Title: CHURC1, Protein Churchill in Homo sapiens [Q8WUH1]

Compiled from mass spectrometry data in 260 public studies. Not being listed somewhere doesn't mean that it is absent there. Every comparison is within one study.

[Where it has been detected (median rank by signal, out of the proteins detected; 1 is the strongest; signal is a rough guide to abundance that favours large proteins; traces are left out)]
H441 cells; rank 1900 of 7700 (2 studies, 1800 to 1900)
THP-1 cells; rank 1900 of 6200 (6 studies, 1400 to 3600)
OPM-2 cells; rank 2300 of 8100 (1 study)
LS174T cells; rank 2300 of 6000 (1 study)
pancreatic cancer cells; rank 2500 of 7000 (2 studies, 1400 to 3700)
iPSC-derived midbrain progenitor cells; rank 2500 of 6700 (1 study)
OCI-AML3 cells; rank 2000 of 4200 (2 studies, 1900 to 2200)
iPSC-derived midbrain dopaminergic neurons; rank 2600 of 6800 (2 studies, 2400 to 2800)
ovarian tumor; rank 3000 of 8900 (1 study)
keratinocytes; rank 2200 of 4600 (2 studies, 1700 to 2600)
786-O cells; rank 1500 of 2200 (1 study)
lymphoma cell lines; rank 3100 of 9100 (1 study)
HPB-ALL cells; rank 1900 of 3200 (1 study)
OCI-AML2 cells; rank 2300 of 4400 (1 study)
leukemic stem/progenitor cells; rank 3000 of 7800 (1 study)
OV81.2 cells; rank 2900 of 7200 (1 study)
double-positive cells; rank 2600 of 5800 (1 study)
HAP1 cells; rank 3000 of 7300 (6 studies, 2500 to 4100)
aortic smooth muscle cells; rank 2600 of 5300 (1 study)
NCI-H2030 cells; rank 2800 of 6200 (1 study)
neural progenitor cells; rank 3100 of 7300 (3 studies, 2300 to 3900)
prostate cancer cells; rank 2800 of 5800 (2 studies, 1400 to 4200)
Ramos cells; rank 2500 of 4500 (1 study)
SK-OV-3 cells; rank 2400 of 4400 (2 studies, 2000 to 2900)
EGI-1 cells; rank 2800 of 5800 (1 study)
neurons; rank 2800 of 5800 (1 study)
U-937 cells; rank 2500 of 4400 (3 studies, 2400 to 4400)
Kasumi-1 cells; rank 2500 of 4500 (1 study)
skin fibroblasts; rank 3300 of 7300 (2 studies, 2800 to 3700)
A549 cells; rank 3400 of 7900 (7 studies, 2100 to 5000)
skin; rank 2800 of 5400 (1 study)
iPSC-derived microglia; rank 3200 of 6700 (2 studies, 2900 to 3500)
MEG-01 cells; rank 3300 of 7300 (2 studies, 2900 to 3800)
HT-29 cells; rank 3800 of 9400 (2 studies, 2900 to 4700)
K562 cells; rank 3300 of 7000 (13 studies, middle half 2900 to 4500)
MelJuSo cells; rank 3200 of 6700 (1 study)
brain endothelial cells; rank 3700 of 8500 (1 study)
THP-1 macrophages; rank 3000 of 5500 (5 studies, 1200 to 4600)
aortic endothelial cells; rank 3700 of 8600 (1 study)
HUVEC; rank 3800 of 8900 (2 studies, 3000 to 4600)
iPSC-derived neurons; rank 3500 of 7500 (2 studies, 3400 to 3600)
microglia; rank 3500 of 7200 (1 study)
mesenchymal stem cells; rank 3500 of 7500 (1 study)
mammary epithelial and breast cancer cell lines; rank 2700 of 4300 (1 study)
HEL cells; rank 3000 of 5500 (1 study)
HL-60 cells; rank 3100 of 5600 (2 studies, 2900 to 3300)
induced pluripotent stem cells; rank 3800 of 8100 (3 studies, 3700 to 4700)
T2 cells; rank 2900 of 4700 (1 study)
cardiac endothelial cells; rank 3900 of 8400 (1 study)
neural stem cells; rank 3900 of 8400 (2 studies, 1800 to 5900)
JHOC-5 cells; rank 3500 of 6900 (2 studies, 3500 to 3600)
MUTZ-3 cells; rank 2800 of 4200 (1 study)
liver endothelial cells; rank 3900 of 8400 (1 study)
Panc-1 cells; rank 3500 of 6600 (5 studies, 1400 to 4800)
skin organoid epidermis; rank 3600 of 7100 (1 study)
MV4-11 cells; rank 3200 of 5500 (4 studies, 1500 to 4700)
A1847 cells; rank 2900 of 4400 (1 study)
hTERT RPE-1 cells; rank 3900 of 7800 (2 studies, 2900 to 4800)
SW480 cells; rank 3900 of 7900 (3 studies, 2700 to 4900)
AGS cells; rank 3200 of 5300 (3 studies, 3200 to 4500)
MDA-MB-468 cells; rank 4600 of 11000 (1 study)
mobilized peripheral blood CD34+ cells; rank 4000 of 8300 (1 study)
HEK293T cells; rank 3800 of 7400 (13 studies, middle half 3300 to 4600)
MDA-MB-231 cells; rank 4100 of 8500 (4 studies, 3100 to 6400)
HCT116 cells; rank 3800 of 7300 (8 studies, middle half 3600 to 4600)
Caco-2 cells; rank 3900 of 7400 (1 study)
Jurkat cells; rank 3600 of 6500 (11 studies, middle half 2600 to 3900)
MIA PaCa-2 cells; rank 3400 of 5700 (4 studies, 2700 to 4200)
LPS141 cells; rank 3700 of 6600 (1 study)
astrocytes; rank 3200 of 4800 (2 studies, 2700 to 3700)
U2OS cells; rank 4100 of 8000 (5 studies, 3600 to 4700)
blood outgrowth endothelial cells; rank 4300 of 8300 (1 study)
pluripotent stem cells; rank 3500 of 5600 (1 study)
lung endothelial cells; rank 4300 of 8500 (1 study)
A431 cells; rank 4200 of 7900 (3 studies, 3000 to 5200)
A549-ACE2 cells (Homo sapiens with Severe acute respiratory syndrome coronavirus 2); rank 3300 of 4800 (1 study)
HUVEC-CS cells; rank 3600 of 5900 (1 study)
ES-2 cells; rank 3300 of 4800 (1 study)
Flp-In 293 cells; rank 4200 of 7700 (1 study)
PC-3 cells; rank 4100 of 7600 (3 studies, 3700 to 4500)
Caco-2 cells (Homo sapiens with Severe acute respiratory syndrome coronavirus 2); rank 4100 of 7400 (1 study)
NT2-D1 cells; rank 3300 of 4800 (1 study)
EA.hy926 cells; rank 4300 of 7900 (2 studies, 3800 to 4700)
MCF7 cells; rank 4100 of 7200 (4 studies, 2600 to 4300)
A549-ACE2 cells; rank 3500 of 5100 (1 study)
cultured breast cell line; rank 4000 of 6900 (1 study)
HepG2 cells; rank 4100 of 7000 (4 studies, 3600 to 5400)
SK-MEL-147 cells; rank 4400 of 8000 (1 study)
HT-1080 cells; rank 4600 of 8900 (1 study)
A375 cells; rank 4000 of 6800 (3 studies, 3300 to 4200)
dermal fibroblasts; rank 4200 of 7100 (2 studies, 2400 to 5900)
A549 cells (Homo sapiens with Human adenovirus C serotype 5); rank 3700 of 5600 (1 study)
glioblastoma cells; rank 4600 of 8700 (2 studies, 4400 to 4900)
A2780 cells; rank 4300 of 7600 (2 studies, 3800 to 4800)
HEK293 Flp-In cells; rank 4600 of 8400 (1 study)
lentoid bodies; rank 4700 of 8700 (1 study)
22Rv1 cells; rank 4000 of 6300 (2 studies, 3800 to 4200)
kidney endothelial cells; rank 4700 of 8500 (1 study)
TEX cells; rank 4200 of 6800 (1 study)
NALM-6 cells; rank 4600 of 8100 (1 study)
SW620 cells; rank 4300 of 7200 (2 studies, 3500 to 5200)
HEK293 cells; rank 4500 of 7700 (11 studies, middle half 2500 to 4700)
peripheral blood leukemia cells; rank 3900 of 5600 (1 study)
cancer cell lines; rank 4200 of 6600 (1 study)
colon cancer cells; rank 4100 of 6100 (1 study)
A-498 cells; rank 4500 of 7400 (1 study)
HaCaT cells (Homo sapiens with Human alphaherpesvirus 1); rank 4000 of 5800 (1 study)
KM12 cells; rank 4300 of 6700 (1 study)
NCI-H1975 cells; rank 4700 of 7900 (1 study)
DLD-1 cells; rank 5100 of 9300 (2 studies, 4800 to 5500)
CD34+ hematopoietic stem/progenitor cells; rank 4500 of 7000 (1 study)
BJ-5ta cells; rank 4300 of 6400 (1 study)
BLM cells; rank 4700 of 7700 (1 study)
MCF10A cells; rank 4600 of 7400 (3 studies, 4200 to 4800)
Flp-In T-REx 293 cells; rank 4900 of 8300 (1 study)
THP-1 macrophages (Homo sapiens with Vaccinia virus); rank 4600 of 7200 (1 study)
colorectal cancer organoids; rank 4300 of 6400 (1 study)
U1 cells (Homo sapiens with Human immunodeficiency virus 1); rank 4300 of 6400 (1 study)
kidney tubular epithelial cells; rank 5200 of 9200 (1 study)
fibroblasts; rank 4500 of 6800 (1 study)
LX-2 cells; rank 4700 of 7300 (2 studies, 4300 to 5000)
choroid plexus organoids; rank 4400 of 6300 (1 study)
cholangiocytes; rank 4800 of 7500 (1 study)
1BR3-hTERT cells; rank 4800 of 7400 (1 study)
SK-MEL-28 cells; rank 5800 of 11000 (1 study)
AML cells; rank 4600 of 6600 (1 study)
QBI-293 cells; rank 4700 of 7000 (1 study)
SH-SY5Y cells; rank 5300 of 8900 (6 studies, 2400 to 5800)
SNU-C5 cells; rank 5100 of 8000 (1 study)
SNU-C5 cells (Homo sapiens with Escherichia coli); rank 5400 of 9100 (1 study)
Huh7 cells; rank 5300 of 8200 (5 studies, 2700 to 6400)
colon organoids; rank 5000 of 7500 (1 study)
cerebral organoids; rank 5000 of 7200 (2 studies, 4700 to 5200)
LP-1 cells; rank 5300 of 8100 (1 study)
293T cells; rank 5200 of 7600 (1 study)
melanoma cells; rank 5100 of 7400 (1 study)
BE(2)-C cells; rank 5100 of 7400 (1 study)
293T cells (Homo sapiens with Severe acute respiratory syndrome coronavirus 2); rank 5200 of 7600 (1 study)
LS180 cells; rank 6400 of 11000 (1 study)
MD55A3 cells; rank 5400 of 7700 (1 study)
HFFF-TERT fibroblasts (Homo sapiens with Human betaherpesvirus 5); rank 5400 of 7800 (1 study)
trophectoderm-like cells; rank 6000 of 8600 (1 study)
PSN1 cells; rank 6100 of 8900 (1 study)
1321N1 cells; rank 7000 of 11000 (1 study)
colorectal tumor; rank 6900 of 10000 (1 study)

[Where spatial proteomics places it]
cytosol; U2OS cells, HEK293 cells, iNeurons

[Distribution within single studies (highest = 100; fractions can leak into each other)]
haematopoietic and lymphoid cancer cell lines 100, pleura cancer cell lines 81, stomach cancer cell lines 36, soft tissue cancer cell lines 34, down to thyroid cancer cells 15
Kasumi-2 cells 100, MOLT-16 cells 68, NALM-6 cells 67, HPB-ALL cells 67, down to P30-OHKUBO cells 24
HLE cells 100, HLF cells 94, Hep3B cells 67, HepG2 cells 49, down to HuH-6 cells 17
NCI-H2030 cells 100, LPS141 cells 98, A431 cells 81, Jurkat cells 81, down to SK-MEL-2 cells 23
HLE cells 100, HLF cells 94, Hep3B cells 67, PH5CH-LTm cells 55, down to Huh-6 cells 17
NCI-H23 cells culture medium 100, NCI-H1975 cells culture medium 44, NCI-H1437 cells culture medium 43

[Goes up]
primary B cells isolated from human peripheral blood and cultured | EBV infection (2 days) vs uninfected | 2.1-fold (n=3)
patient-derived GNS166 glioma stem cells cultured as adherent neural stem cell cultures | 5 µM FRB44 vs untreated | 1.7-fold (n=4)
patient-derived GNS166 glioma stem cells cultured as adherent neural stem cell cultures | 5 µM FRB56 vs untreated | 1.8-fold (n=4)
human HEK293T cells | HBO1 overexpression vs empty vector | quantified only in HBO1 overexpression (n=3)
human HEK293T cells | MG132 vs DMSO in complete medium | 1.6-fold (n=4)
human induced pluripotent stem cells 201B7 vs human dermal fibroblasts HDF1388 in culture | iPSC 201B7 vs parental dermal fibroblasts | 2.1-fold (n=3)
human iPSC-derived endothelial cells vs human induced pluripotent stem cells | iPSC-derived endothelial cells (day 21) vs undifferentiated iPSCs | 16-fold (n=3)
human induced pluripotent stem cells differentiated into keratinocytes in culture | passage 0 vs day 17 of differentiation | 1.9-fold (n=5)
human induced pluripotent stem cell-derived retinal pigment epithelium monolayers | 12 h after enzymatic dissociation vs undissociated monolayer | 1.3-fold (n=3)
human induced pluripotent stem cell-derived retinal pigment epithelium monolayers | 48 h after enzymatic dissociation vs undissociated monolayer | 2-fold (n=3)
human SUM159 breast cancer cells | MZ1-resistant vs parental | 1.5-fold (n=4)
human TOV-112D ovarian cancer cells treated with transfection reagent | tRNALeu(TAA) transfection vs no tRNA, both with 100 nM camptothecin | 1.8-fold (n=3)
human naive pluripotent stem cells differentiated in 2D culture toward trophectoderm | 2% DMSO vs N2B27 medium without DMSO | 1.6-fold

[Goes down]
human 1BR3-hTERT immortalized fibroblasts | 6 Gy irradiation (48 h) vs untreated, in PBRM1 knockout cells | 1.5-fold (n=2)
human 22Rv1 prostate cancer cells vs human RWPE-1 benign prostate epithelial cells | 22Rv1 prostate cancer cells vs benign RWPE-1 cells, both in MEM | 1.9-fold (n=3)
human A549 lung epithelial cells | A. baumannii outer membrane vesicles (100 μg/ml, 3 h) vs PBS | 1.8-fold (n=5)
human A549 lung epithelial cells carrying an ISG15-promoter Renilla reporter (AIR cells) | IFN-beta deltaS13 10x vs mock | 2-fold (n=3)
human A549-ACE2 cells | SARS-CoV-2 infection (24 h) vs mock | 1.6-fold (n=4)
primary human brain astrocytes cultured from healthy cortical tissue | SARS-CoV-2 infection vs mock | 1.5-fold (n=3)
primary human brain astrocytes cultured from healthy cortical tissue | HIV-1 and SARS-CoV-2 co-infection vs mock | 1.5-fold (n=3)
primary human coronary artery endothelial cells cultured for 7 days | 1% O2 vs 20% O2 for 7 days | quantified only in 20% O2 (n=5)
human neural stem cells differentiated in culture for 14 days vs human neural stem cells in culture | 14 days of differentiation (PBS) vs undifferentiated | 1.5-fold (n=3)
adipocytes differentiated in culture from stromal vascular fraction cells of human subcutaneous adipose tissue | rosiglitazone vs solvent control | 1.6-fold (n=7)
FACS-sorted erythroid cells from in vitro differentiation of human CD34+ hematopoietic stem and progenitor cells | polychromatophilic stage vs late basophilic stage | 1.7-fold (n=4)
human HEK293 wild-type cells | hypoxia (1% O2, 1 week) vs normoxia (21% O2) | quantified only in Normoxia (n=3)
human HEK cells with inducible His-tagged SPG7 | doxycycline-induced SPG7 E409Q vs uninduced (DMSO) | 1.5-fold (n=5)
human HEK293T cells | DMAC1 knockout vs wild type | 2.5-fold (n=3)
human HepG2 hepatoma cells | diclofenac vs DMSO vehicle | 1.6-fold (n=3)
human HMC3 microglial cells | Torin2 (24 h) vs DMSO | 2.1-fold (n=3)
secreted proteins in serum-free conditioned medium of human HS-5 bone marrow stromal cells | LYN knockout vs wild type | quantified only in LYN WT (n=3)
human HT-1080 fibrosarcoma cells | RSL3 vs vehicle (DMSO) | 1.5-fold (n=3)
human Huh7 hepatoma cells | 10 mM FAC with copper vs untreated | 1.5-fold (n=4)
human hiPSC-derived Ngn2-induced neurons vs human hiPSCs | Ngn2-induced neurons (18 days) vs hiPSCs | 8.9-fold (n=2)
human Ff-I01 iPSCs differentiated into hepatocyte-like cells in 2D culture | day 11 of differentiation vs day 0 iPSCs | 1.9-fold (n=3)
human Ff-I01 iPSCs differentiated into hepatocyte-like cells in 2D culture | day 13 of differentiation vs day 0 iPSCs | 2-fold (n=3)
human Ff-I01 iPSCs differentiated into hepatocyte-like cells in 2D culture | day 17 of differentiation vs day 0 iPSCs | 3.4-fold (n=2)
human Ff-I01 iPSCs differentiated into hepatocyte-like cells in 2D culture | day 21 of differentiation vs day 0 iPSCs | 1.8-fold (n=3)
human LNCaP prostate cancer cells vs human RWPE-1 benign prostate epithelial cells | LNCaP prostate cancer cells vs benign RWPE-1 cells, both in MEM | quantified only in RWPE-1 MEM (n=3)
cytosolic fraction of human MB135 myoblasts with inducible PABPN1 Ala16 | doxycycline-induced expanded PABPN1 (Ala16) vs vehicle | 1.5-fold (n=3)
human MCF-7 breast cancer cells FACS-sorted from 3D spheroids | co-culture with neural progenitor cells vs spheroids alone | 1.6-fold (n=4)
human MCF7 breast cancer cells | long-term estrogen-deprived (LTED) vs parental, both serum-starved and unstimulated | 1.9-fold (n=3)
human MCF7 breast cancer cells | long-term estrogen-deprived (LTED) cells in their own estrogen-free medium vs parental cells in normal medium | 2.5-fold (n=3)
human MCF7 breast cancer cells | tamoxifen-resistant (TAMR) cells with 4-hydroxytamoxifen vs parental cells in normal medium | 1.5-fold (n=3)
human MCF7 breast cancer cells | long-term estrogen deprivation vs parental regular medium | 3.1-fold (n=3)
human MDA-MB-231 breast cancer cells | palbociclib (7 days) vs DMSO, in serum-containing medium | 1.4-fold (n=2)
human MDA-MB-231 triple-negative breast cancer cells | TR-57 (150 nM, 48 h) vs DMSO vehicle | 1.9-fold (n=11)
human MIA PaCa-2 pancreatic cancer cells | JPH203 vs untreated | 1.4-fold (n=3)
human OV81.2 ovarian cancer cells | wheldone (1 µM, 24 h) vs DMSO | 2.2-fold (n=3)
human PaTu-8902 pancreatic cancer cells | 500 nM brequinar (7 days) vs DMSO | 1.5-fold (n=3)
human PaTu-8988T pancreatic cancer cells | 5 uM brequinar (24 h) vs DMSO | 1.8-fold (n=3)
human PC3 cells | compound T (48 h) vs DMSO | quantified only in PC3 DMSO (n=3)
human ReNcell neural stem cells differentiated into neurons | day 18 vs day 0 of neuronal induction, 2D culture | 1.4-fold (n=2)
human ReNcell neural stem cells differentiated into neurons | day 18 vs day 0 of neuronal induction, 3D culture | 1.4-fold (n=2)
human RWPE-1 benign prostate epithelial cells | KSFM vs MEM culture medium in RWPE-1 cells | 1.8-fold (n=3)
in vitro differentiated human SGBS adipocytes | 10 µM TBBPA vs DMSO (8 days) | 1.7-fold (n=4)
human SH-SY5Y neuroblastoma cells | retinoic acid then retinoic acid plus TPA in 3% FBS for 6 days vs undifferentiated | 1.6-fold (n=3)
human SH-SY5Y neuroblastoma cells | differentiation for 10 days vs undifferentiated, wild type | 1.8-fold (n=3)
human SW1222 colorectal cancer cells | hypoxia vs normoxia, both at pH 7.4 | 1.9-fold (n=3)
human SW1222 colorectal cancer cells | hypoxia vs normoxia, both at pH 6.4 | 2-fold (n=3)
human THP-1 cells | Semliki Forest virus infection vs mock | 3.2-fold (n=4)
human U1 promonocytic cells latently infected with HIV-1 | DON vs untreated | 1.7-fold (n=3)
human U1 promonocytic cells latently infected with HIV-1 | DON plus prostratin vs untreated | 1.9-fold (n=3)
human U251 glioblastoma cells under continuous temozolomide treatment | temozolomide for 3 days vs untreated | 1.5-fold (n=5)
human U251 glioblastoma cells under continuous temozolomide treatment | temozolomide for 6 days vs untreated | 1.9-fold (n=5)
human U937 promonocytic cells | DON vs untreated | 1.5-fold (n=3)
human U937 promonocytic cells | DON plus prostratin vs untreated | 1.6-fold (n=3)

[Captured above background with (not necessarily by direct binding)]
anti-Strep pull-downs from human HEK293 Flp-In T-REx cells inducibly expressing SH-tagged bait | SH-SZT2 pull-down (starved) vs SH-GFP pull-down | 9.1-fold (n=6)

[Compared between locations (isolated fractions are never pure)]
Homo sapiens CD4+ T cells | nucleus vs cytosol, resting cells | 3.1-fold lower (n=3)
Homo sapiens CD4+ T cells | membrane/organelle fraction vs cytosol, resting cells | 1.8-fold lower (n=3)
Homo sapiens | immortalized HCMEC/D3 cells vs primary HBMVEC | 1.8-fold higher (n=3)
Homo sapiens | HepG2 cells vs PH5CH hepatocytes | 2.4-fold higher (n=3)
Homo sapiens | HLE cells vs PH5CH hepatocytes | 4.9-fold higher (n=3)